Tc00.1047053509793.50 Uncharacterized protein, Trypanosoma cruzi

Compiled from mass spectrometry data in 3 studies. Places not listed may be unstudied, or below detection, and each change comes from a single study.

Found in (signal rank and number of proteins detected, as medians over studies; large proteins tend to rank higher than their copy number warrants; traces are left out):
cultured cells: no. 100 of 2600 (2 studies, 44 to 160)
amastigotes: no. 190 of 4700 (1 study)
cultured cells (Trypanosoma cruzi with Rattus norvegicus): no. 300 of 3100 (1 study)
trypomastigotes: no. 840 of 3400 (1 study)
cultured cells: no. 1100 of 1900 (1 study)
epimastigotes: no. 2400 of 7500 (1 study)

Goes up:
amastigotes vs epimastigotes — Trypanosoma cruzi Sylvio X10 amastigotes purified from infected H9-C2 cardiomyocyte cultures vs Trypanosoma cruzi Sylvio X10 epimastigotes from axenic culture — 6.3x (n=4)
cell-derived trypomastigotes vs epimastigotes — Trypanosoma cruzi Sylvio X10 cell culture-derived trypomastigotes from infected H9-C2 cardiomyocyte cultures vs Trypanosoma cruzi Sylvio X10 epimastigotes from axenic culture — 10x (n=4)